## Proteins of Arabidopsis thaliana seedling shoots one hour after transfer to control plates [1-297 of 5955]

Arabidopsis thaliana Col-0 seedlings were grown vertically on half-strength Murashige and Skoog agar with roots shaded from light. They were then moved to fresh control plates of the same medium and harvested after one hour, and the shoots were analysed separately from the roots. These are the unstressed reference for a salt and osmotic stress time course.

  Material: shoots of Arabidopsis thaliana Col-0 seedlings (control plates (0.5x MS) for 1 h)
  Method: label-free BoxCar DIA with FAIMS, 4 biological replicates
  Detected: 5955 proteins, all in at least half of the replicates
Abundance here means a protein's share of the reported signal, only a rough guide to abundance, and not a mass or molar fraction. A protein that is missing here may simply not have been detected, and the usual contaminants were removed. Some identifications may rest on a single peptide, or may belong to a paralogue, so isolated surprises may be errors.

Ribulose bisphosphate carboxylase large chain (rbcL): 8.8%; Chlorophyll a-b binding protein 1, chloroplastic (LHCB1.3): 5.1%; Ribulose bisphosphate carboxylase small subunit 3B, chloroplastic (RBCS-3B/RBCS-2B): 3.2%; Oxygen-evolving enhancer protein 1-2, chloroplastic (PSBO2): 3%; Ribulose bisphosphate carboxylase small subunit 1A, chloroplastic (RBCS-1A): 2.7%; Photosystem II CP43 reaction center protein (psbC): 1.5%; Ribulose bisphosphate carboxylase/oxygenase activase, chloroplastic (RCA): 1.4%; ATP synthase subunit beta, chloroplastic (atpB): 1%; GTP binding Elongation factor Tu family protein (AT1G07920): 0.9%; Phosphoglycerate kinase 2, chloroplastic (At1g56190): 0.83%; Oxygen-evolving enhancer protein 2-1, chloroplastic (PSBP1): 0.76%; Photosystem I reaction center subunit II-1, chloroplastic (psaD1): 0.7%; Photosystem I P700 chlorophyll a apoprotein A1 (psaA): 0.67%.
ATP synthase subunit alpha, chloroplastic (atpA): 0.62%; Photosystem I reaction center subunit III, chloroplastic (PSAF): 0.61%; Heat shock 70 kDa protein 6, chloroplastic (HSP70-6): 0.6%; Glyceraldehyde-3-phosphate dehydrogenase GAPA2, chloroplastic (GAPA2): 0.58%; Glyceraldehyde-3-phosphate dehydrogenase GAPC2, cytosolic (GAPC2): 0.55%; Phosphoglycerate kinase 1, chloroplastic (PGK1): 0.51%; Beta carbonic anhydrase 1, chloroplastic (BCA1): 0.5%; light harvesting complex photosystem II subunit 6 (AT1G15820.1): 0.47%; Chlorophyll a-b binding protein CP29.2, chloroplastic (LHCB4.2): 0.47%; Probable histone H2A variant 2 (At2g38810/H2AV): 0.44%; Chlorophyll a-b binding protein 2.2, chloroplastic (LHCB2.2): 0.4%; Peroxiredoxin-2E, chloroplastic (PRXIIE): 0.38%; Beta-glucosidase 23 (BGLU23): 0.38%.
Glyceraldehyde-3-phosphate dehydrogenase GAPA1, chloroplastic (GAPA1): 0.38%; Chlorophyll a-b binding protein CP26, chloroplastic (LHCB5): 0.37%; Ribulose bisphosphate carboxylase small subunit 1B, chloroplastic (RBCS-1B): 0.37%; SKU5 similar 18 (At1g75790): 0.35%; Cytochrome b559 subunit beta (psbF): 0.35%; Cytochrome b559 subunit alpha (psbE): 0.34%; Glycolate oxidase 1 (GLO1): 0.34%; Photosystem II protein D1 (psbA): 0.33%; Chlorophyll a-b binding protein 4, chloroplastic (LHCA4): 0.33%; Sedoheptulose-1,7-bisphosphatase, chloroplastic (At3g55800): 0.3%; Small ribosomal subunit protein uS4z (RPS9B): 0.29%; Small ribosomal subunit protein uS9y (RPS16B): 0.28%; 5-methyltetrahydropteroyltriglutamate--homocysteine methyltransferase 1 (MS1): 0.28%.
Oxygen-evolving enhancer protein 3-1, chloroplastic (PSBQ1): 0.27%; Transketolase-1, chloroplastic (TKL-1): 0.27%; Elongation factor 2 (LOS1): 0.27%; Myrosinase 1 (TGG1): 0.27%; Catalase-2 (CAT2): 0.26%; Fructose-bisphosphate aldolase 1, chloroplastic (FBA1): 0.25%; Inactive GDSL esterase/lipase-like protein 23 (GLL23): 0.25%; RNA-binding (RRM/RBD/RNP motifs) family protein (AT5G46870.1): 0.24%; Thylakoid lumenal 29 kDa protein, chloroplastic (TL29): 0.24%; 20 kDa chaperonin, chloroplastic (CPN20): 0.24%; Beta carbonic anhydrase 2, chloroplastic (BCA2): 0.23%; Cytochrome f (petA): 0.23%; Triosephosphate isomerase, chloroplastic (TIM): 0.23%.
Chlorophyll a-b binding protein CP29.1, chloroplastic (LHCB4.1): 0.23%; Photosystem II CP47 reaction center protein (psbB): 0.22%; ATP synthase subunit delta, chloroplastic (ATPD): 0.22%; Photosystem I reaction center subunit N, chloroplastic (PSAN): 0.22%; ATP synthase gamma chain 1, chloroplastic (ATPC1): 0.21%; Heat shock 70 kDa protein 1 (HSP70-1): 0.2%; NAD(P)-binding Rossmann-fold superfamily protein (AT5G50130.5): 0.2%; 2-Cys peroxiredoxin BAS1, chloroplastic (BAS1): 0.2%; Aminomethyltransferase, mitochondrial (GDCST): 0.2%; Chloroplast stem-loop binding protein of 41 kDa b, chloroplastic (CSP41B): 0.2%; Peptidyl-prolyl cis-trans isomerase CYP20-3, chloroplastic (CYP20-3): 0.19%; Small ribosomal subunit protein uS3z (RPS3A): 0.18%; 2-Cys peroxiredoxin BAS1-like, chloroplastic (At5g06290): 0.18%.
V-type proton ATPase catalytic subunit A (VHA-A): 0.18%; Catalase-3 (CAT3): 0.18%; Histone H2B.10 (At5g22880): 0.18%; Glycolate oxidase 2 (GLO2): 0.18%; Serine/threonine-protein kinase WNK1 (WNK1): 0.18%; Actin-8 (ACT8/ACT2): 0.18%; Tubulin beta-9 chain (TUBB9): 0.18%; Photosystem I reaction center subunit psaK, chloroplastic (PSAK): 0.17%; Serine hydroxymethyltransferase 2, mitochondrial (SHM2): 0.17%; Actin-11 (ACT11): 0.17%; Small ribosomal subunit protein uS4c (rps4): 0.17%; tubulin alpha-4 chain (AT1G04820): 0.16%; Large ribosomal subunit protein eL20y (RPL18AB): 0.16%.
Myrosinase 2 (TGG2): 0.16%; Patellin-2 (PATL2): 0.16%; Large ribosomal subunit protein eL18x (RPL18C): 0.16%; Oxygen-evolving enhancer protein 3-2, chloroplastic (PSBQ2): 0.16%; L-ascorbate peroxidase 1, cytosolic (APX1): 0.15%; U-box domain-containing protein 26 (PUB26/PUB25): 0.15%; Large ribosomal subunit protein bL9c (RPL9): 0.15%; Peroxiredoxin Q, chloroplastic (PRXQ): 0.15%; Protein HIGH CHLOROPHYLL FLUORESCENCE PHENOTYPE 244, chloroplastic (HCF244): 0.14%; ARM repeat superfamily protein (AT5G19820.1): 0.14%; 14-3-3-like protein G-BOX factor 14 lambda (GRF6): 0.14%; V-type proton ATPase subunit B3 (VHA-B3): 0.14%; Fructose-bisphosphate aldolase 8, cytosolic (FBA8): 0.14%.
Glutathione S-transferase F3 (GSTF3): 0.14%; Aquaporin TIP1-2 (TIP1-2): 0.14%; Large ribosomal subunit protein uL5c (RPL5): 0.14%; Malate dehydrogenase 1, cytoplasmic (MDH1): 0.14%; Endoplasmin homolog (HSP90-7): 0.14%; GDSL esterase/lipase ESM1 (ESM1): 0.13%; Small ribosomal subunit protein uS13z/uS13y/uS13x (RPS18A): 0.13%; Chaperone protein ClpC2, chloroplastic (CLPC2): 0.13%; 31 kDa ribonucleoprotein, chloroplastic (CP31A): 0.13%; Ferredoxin-dependent glutamate synthase 1, chloroplastic/mitochondrial (GLU1): 0.13%; 14-3-3-like protein GF14 chi (GRF1): 0.13%; ATP synthase epsilon chain, chloroplastic (atpE): 0.13%; Early nodulin-like protein 2 (ENODL2): 0.13%.
Elongation factor Tu, chloroplastic (TUFA): 0.13%; GTP-binding nuclear protein Ran-1 (RAN1): 0.13%; Chaperonin 60 subunit alpha 1, chloroplastic (CPN60A1): 0.13%; ADP,ATP carrier protein 1, mitochondrial (AAC1): 0.12%; Thioesterase superfamily protein (At5g10160): 0.12%; Serine--glyoxylate aminotransferase (AGT1): 0.12%; Large ribosomal subunit protein uL6z/uL6y (RPL9B): 0.12%; Eukaryotic aspartyl protease family protein (At3g54400): 0.12%; Small ribosomal subunit protein eS4z (RPS4A/RPS4B): 0.12%; MLP-like protein 328 (MLP328): 0.12%; Large ribosomal subunit protein uL14x/uL14z/uL14y (RPL23A): 0.12%; Tubulin beta-7 chain (TUBB7): 0.12%; UPF0603 protein At1g54780, chloroplastic (At1g54780): 0.12%.
Elongation factor 1-beta 2 (At5g19510): 0.12%; ATP-dependent zinc metalloprotease FTSH 8, chloroplastic (FTSH8): 0.12%; Ubiquitin-ribosomal protein eS31y fusion protein (RPS27AB/RPS27AC): 0.11%; ADP,ATP carrier protein 2, mitochondrial (AAC2): 0.11%; Large ribosomal subunit protein eL27y (RPL27B): 0.11%; Glutathione S-transferase F9 (GSTF9): 0.11%; Adenine phosphoribosyltransferase 1, chloroplastic (APT1): 0.11%; Bifunctional inhibitor/lipid-transfer protein/seed storage 2S albumin superfamily protein (AT2G10940): 0.11%; Small ribosomal subunit protein uS15z (RPS13A): 0.11%; Glutathione S-transferase U19 (GSTU19): 0.11%; Nitrilase 1 (NIT1): 0.11%; Glutamate dehydrogenase 2 (GDH2): 0.11%; Ferredoxin-2, chloroplastic (FD2): 0.11%.
Translationally-controlled tumor protein 1 (TCTP1): 0.11%; Thioredoxin M4, chloroplastic (At3g15360): 0.11%; Probable phosphoglucomutase, cytoplasmic 2 (At1g70730): 0.11%; Aquaporin TIP2-1 (TIP2-1): 0.11%; Large ribosomal subunit protein P2z (RPP2A): 0.11%; Photosystem I chlorophyll a/b-binding protein 2, chloroplastic (LHCA2): 0.1%; Small ribosomal subunit protein uS3c (rps3): 0.1%; Thioredoxin-like protein CDSP32, chloroplastic (CDSP32): 0.1%; Geranylgeranyl diphosphate reductase, chloroplastic (CHLP): 0.1%; Elongation factor G, chloroplastic (CPEFG): 0.098%; Small ribosomal subunit protein eS6y (RPS6B): 0.097%; Nucleoside diphosphate kinase 1 (NDK1): 0.097%; Plasma membrane-associated cation-binding protein 1 (PCAP1): 0.097%.
ATP-sulfurylase 3, chloroplastic (APS3): 0.095%; Protein CURVATURE THYLAKOID 1A, chloroplastic (CURT1A): 0.094%; Eukaryotic initiation factor 4A-1 (EIF4A1): 0.094%; 3-oxoacyl-[acyl-carrier-protein] reductase, chloroplastic (At1g24360): 0.094%; Bifunctional enolase 2/transcriptional activator (ENO2): 0.093%; CASP-like protein 1D1 (At4g15610): 0.092%; V-type proton ATPase subunit C (VHA-C): 0.092%; ATP synthase subunit beta-1, mitochondrial (At5g08670/At5g08680/At5g08690): 0.091%; Tubulin beta-5 chain (TUBB5): 0.091%; Aspartate aminotransferase, chloroplastic (ASP5): 0.091%; Mitochondrial phosphate carrier protein 3, mitochondrial (MPT3): 0.091%; Oxygen-evolving enhancer protein 1-1, chloroplastic (PSBO1): 0.091%; PLAT domain-containing protein 2 (PLAT2): 0.089%.
L-ascorbate peroxidase T, chloroplastic (APXT): 0.089%; Chlorophyll a-b binding protein 3, chloroplastic (LHCB3): 0.089%; Small ribosomal subunit protein uS8z/uS8w (RPS15AA): 0.088%; Hyperosmolality-gated Ca2+ permeable channel 3.1 (OSCA3.1): 0.088%; Nucleoside diphosphate kinase II, chloroplastic (NDPK2): 0.088%; Photosystem I chlorophyll a/b-binding protein 3-1, chloroplastic (LHCA3): 0.088%; Large ribosomal subunit protein eL8z (RPL7AA): 0.087%; Large ribosomal subunit protein uL5z (RPL11A/RPL11B): 0.087%; Mitochondrial outer membrane protein porin 1 (VDAC1): 0.086%; Small ribosomal subunit protein RACK1z (RACK1A): 0.084%; Large ribosomal subunit protein uL18z (RPL5A): 0.084%; Glutamine synthetase, chloroplastic/mitochondrial (GLN2): 0.083%; Histone H3.1 (HTR2/At5g65350): 0.083%.
Glycine-rich RNA-binding protein 8 (RBG8): 0.082%; Ribulose-5-phosphate-3-epimerase, chloroplastic (RPE): 0.082%; Probable elongation factor 1-gamma 1 (At1g09640): 0.082%; Leucine-rich repeat (LRR) family protein (At3g20820): 0.082%; Germin-like protein subfamily 3 member 3 (GER3): 0.081%; Dicarboxylate transporter 1, chloroplastic (DIT1): 0.081%; ATP synthase subunit b, chloroplastic (atpF): 0.081%; Photosystem II 22 kDa protein, chloroplastic (PSBS): 0.08%; Cytochrome b6 (petB): 0.078%; Fructose-bisphosphate aldolase 6, cytosolic (FBA6): 0.078%; Ras-related protein RABA1d (RABA1D): 0.078%; Large ribosomal subunit protein eL8y (RPL7AB): 0.077%; Adenosylhomocysteinase 1 (SAHH1): 0.077%.
Peroxidase 12 (PER12): 0.077%; Large ribosomal subunit protein uL3c (RPL3A): 0.077%; Chaperonin 60 subunit beta 1, chloroplastic (CPN60B1): 0.077%; wiskott-aldrich syndrome family protein%2C putative (DUF1118) (AT5G08050.1): 0.076%; Monodehydroascorbate reductase 1, peroxisomal (MDAR1): 0.076%; Malate dehydrogenase 2, peroxisomal (PMDH2): 0.076%; Phospholipid hydroperoxide glutathione peroxidase 1, chloroplastic (GPX1): 0.076%; Small ribosomal subunit protein uS13c (RPS13): 0.076%; Small ribosomal subunit protein eS19z (RPS19A): 0.075%; Clathrin heavy chain 2 (CHC2): 0.074%; Monodehydroascorbate reductase, chloroplastic/mitochondrial (MDAR5): 0.074%; Leucine-rich repeat (LRR) family protein (AT1G33590): 0.073%; Rapid alkalinization factor 23 (RALF23/RALFL33): 0.072%.
D-3-phosphoglycerate dehydrogenase 1, chloroplastic (PGDH1): 0.072%; Plastocyanin major isoform, chloroplastic (DRT112): 0.072%; Small ribosomal subunit protein eS26z (RPS26B): 0.072%; Polyprotein of EF-Ts, chloroplastic (PETs): 0.071%; Glycine dehydrogenase (decarboxylating) 1, mitochondrial (GLDP1): 0.071%; Photosystem I P700 chlorophyll a apoprotein A2 (psaB): 0.071%; Calcium sensing receptor, chloroplastic (CAS): 0.071%; BIIDXI-like protein At5g11420 (At5g11420): 0.07%; Patellin-1 (PATL1): 0.07%; RNA-binding protein CP33, chloroplastic (CP33): 0.07%; Photosystem I reaction center subunit V, chloroplastic (PSAG): 0.069%; Eukaryotic translation initiation factor 5A-2 (ELF5A-2): 0.069%; Biotin carboxylase, chloroplastic (CAC2): 0.069%.
Eukaryotic aspartyl protease family protein (At5g07030): 0.069%; Photosystem I reaction center subunit IV A, chloroplastic (PSAE1): 0.068%; Ketol-acid reductoisomerase, chloroplastic (At3g58610): 0.068%; Glyceraldehyde-3-phosphate dehydrogenase GAPB, chloroplastic (GAPB): 0.068%; HAD superfamily%2C subfamily IIIB acid phosphatase (AT5G44020.1): 0.068%; RmlC-like cupins superfamily protein (At4g10300): 0.067%; Phosphoglycerate kinase 3, cytosolic (PGK3): 0.067%; Small ribosomal subunit protein eS1y (RPS3AB): 0.067%; Aconitate hydratase 3, mitochondrial (ACO3): 0.067%; Small ribosomal subunit protein eS7z (RPS7A): 0.066%; Alanine aminotransferase 1, mitochondrial (ALAAT1): 0.066%; Soluble inorganic pyrophosphatase 6, chloroplastic (PPA6): 0.066%; Small ribosomal subunit protein eS24z (RPS24A): 0.065%.
Large ribosomal subunit protein eL34z (RPL34A): 0.065%; Glycerate dehydrogenase HPR, peroxisomal (HPR): 0.065%; Protein PLASTID TRANSCRIPTIONALLY ACTIVE 16, chloroplastic (PTAC16): 0.065%; Large ribosomal subunit protein eL13z (RPL13B): 0.064%; Alpha-xylosidase 1 (XYL1): 0.064%; Large ribosomal subunit protein uL11z (RPL12A): 0.064%; Aquaporin PIP2-7 (PIP2-7): 0.064%; Xyloglucan endotransglucosylase/hydrolase protein 4 (XTH4): 0.063%; 14-3-3-like protein GF14 epsilon (GRF10): 0.063%; Ribosome-recycling factor, chloroplastic (RRF): 0.063%; Isocitrate dehydrogenase [NADP], chloroplastic/mitochondrial (At5g14590): 0.063%; Large ribosomal subunit protein bL20c (rpl20): 0.062%; Eukaryotic aspartyl protease family protein (AT3G52500.1): 0.062%.
Allene oxide synthase, chloroplastic (CYP74A): 0.062%; Glycine--tRNA ligase, mitochondrial 1 (At1g29880): 0.061%; 10 kDa chaperonin, mitochondrial (CPN10): 0.061%; Glucose-1-phosphate adenylyltransferase large subunit 1, chloroplastic (ADG2): 0.06%; Small ribosomal subunit protein bS1c (RPS1): 0.06%; MD-2-related lipid-recognition protein 3 (ML3): 0.06%; Dicarboxylate transporter 2.1, chloroplastic (DIT2-1): 0.059%; Large ribosomal subunit protein eL22y (RPL22C): 0.059%; Disease resistance protein (TIR-NBS-LRR class) family (At1g17600): 0.058%; V-type proton ATPase subunit c2 (VHA-c2/VHA-c4): 0.058%; Sorbitol dehydrogenase (SDH): 0.058%; S-adenosylmethionine synthase 1 (SAM1): 0.058%; Large ribosomal subunit protein bL21c (RPL21): 0.058%.
Aquaporin PIP2-1 (PIP2-1): 0.058%; DEAD-box ATP-dependent RNA helicase 3, chloroplastic (RH3): 0.058%; Heat shock 70 kDa protein 7, chloroplastic (HSP70-7): 0.057%; Small ribosomal subunit protein eS25x (RPS25D): 0.056%; Probable ATP synthase 24 kDa subunit, mitochondrial (At2g21870): 0.056%; Phosphoglucomutase, chloroplastic (PGMP): 0.056%; Large ribosomal subunit protein uL14c (rpl14): 0.055%; Transketolase-2, chloroplastic (TKL-2): 0.055%; Glutamate--glyoxylate aminotransferase 1 (GGAT1): 0.055%; TSA1-like protein (NAI2): 0.055%; Large ribosomal subunit protein eL15z (RPL15A/RPL15B): 0.055%; ATPase%2C F0 complex%2C subunit B/B'%2C bacterial/chloroplast (At4g32260): 0.055%; 5-methyltetrahydropteroyltriglutamate--homocysteine methyltransferase 2 (MS2): 0.055%.
Ras-related protein RABD1 (RABD1): 0.054%; Heat shock 70 kDa protein BIP1 (BIP1): 0.054%; Cytochrome b6-f complex iron-sulfur subunit, chloroplastic (petC): 0.054%; Glutathione S-transferase F8, chloroplastic (GSTF8): 0.054%; Protein PROTON GRADIENT REGULATION 5, chloroplastic (PGR5): 0.054%; NADP-dependent glyceraldehyde-3-phosphate dehydrogenase (ALDH11A3): 0.054%; Probable plastid-lipid-associated protein 3, chloroplastic (PAP3): 0.054%; Protochlorophyllide reductase B, chloroplastic (PORB): 0.053%; Dirigent protein 20 (DIR20): 0.053%; Protein DUF642 L-GALACTONO-1,4-LACTONE-RESPONSIVE GENE 2 (DGR2): 0.052%; V-type proton ATPase subunit E1 (VHA-E1): 0.052%; Nascent polypeptide-associated complex subunit alpha-like protein 1 (At3g12390): 0.052%; Nitrate reductase [NADH] 2 (NIA2): 0.051%.
Large ribosomal subunit protein uL2z (RPL8A): 0.051%; Cytosolic isocitrate dehydrogenase [NADP] (CICDH): 0.051%; DEAD/DEAH box RNA helicase family protein (AT5G11200): 0.051%; Anthranilate synthase alpha subunit 2, chloroplastic (ASA2): 0.05%; 4-hydroxy-3-methylbut-2-en-1-yl diphosphate synthase (ferredoxin), chloroplastic (ISPG): 0.05%; 3-dehydroquinate synthase, chloroplastic (DHQS): 0.05%; 6-phosphogluconate dehydrogenase, decarboxylating 1, chloroplastic (PGD1): 0.049%; outer envelope membrane protein (AT3G63160.1): 0.049%; ATP-dependent Clp protease proteolytic subunit 5, chloroplastic (CLPP5): 0.049%; Glycine-rich RNA-binding protein 7 (RBG7): 0.049%; Formate dehydrogenase, chloroplastic/mitochondrial (FDH1): 0.049%; Small ribosomal subunit protein uS7cz/uS7cy (rps7-A): 0.049%; ATP synthase subunit d, mitochondrial (At3g52300): 0.048%.
Aspartyl protease AED3 (AED3): 0.048%; Large ribosomal subunit protein uL23z (RPL23AA/RPL23AB): 0.048%; ATP-dependent zinc metalloprotease FTSH 2, chloroplastic (FTSH2): 0.048%; Succinate--CoA ligase [ADP-forming] subunit beta, mitochondrial (At2g20420): 0.048%; Probable plastid-lipid-associated protein 2, chloroplastic (PAP2): 0.047%; Small ribosomal subunit protein eS7x (RPS7C): 0.047%; Small ribosomal subunit protein eS8z (RPS8A): 0.047%; Uncharacterized protein At2g37660, chloroplastic (At2g37660): 0.047%; Tetratricopeptide repeat (TPR)-like superfamily protein (AT4G08320): 0.047%; Polyketide cyclase/dehydrase and lipid transport superfamily protein (At4g23670): 0.047%; Large ribosomal subunit protein uL11c (RPL11): 0.047%.

Rubisco large and small subunits, Rubisco activase and light-harvesting chlorophyll a/b-binding proteins lead the list, as expected for green photosynthetic tissue. Calvin cycle enzymes such as chloroplastic glyceraldehyde-3-phosphate dehydrogenase, phosphoglycerate kinase and sedoheptulose-1,7-bisphosphatase also rank high, along with photorespiratory glycolate oxidase and catalase-2. The glucosinolate-degrading myrosinase TGG1 reflects the defence chemistry typical of Brassicaceae.